CELE_R08F11.1 (Non-lysosomal glucosylceramidase) in Caenorhabditis elegans

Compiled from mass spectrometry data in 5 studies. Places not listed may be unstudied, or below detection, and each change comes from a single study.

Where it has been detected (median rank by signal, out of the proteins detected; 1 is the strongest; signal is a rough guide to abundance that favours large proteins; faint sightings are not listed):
• young adult [rank 2900 of 5400 (1 study)]
• whole body [rank 3200 of 5100 (2 studies, 3100 to 3300)]
• whole animal [rank 3900 of 6000 (1 study)]

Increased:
• day 5 vs day 1 of adulthood, wild type [whole adult C. elegans worms]: 2-fold (n=4)
• day 15 vs day 1 of adulthood, wild type [whole adult C. elegans worms]: 3.8-fold (n=4)

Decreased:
• ncl-1 RNAi vs control RNAi at adult day 2 [whole adult Caenorhabditis elegans worms fed E. coli HT115]: 1.6-fold (n=5)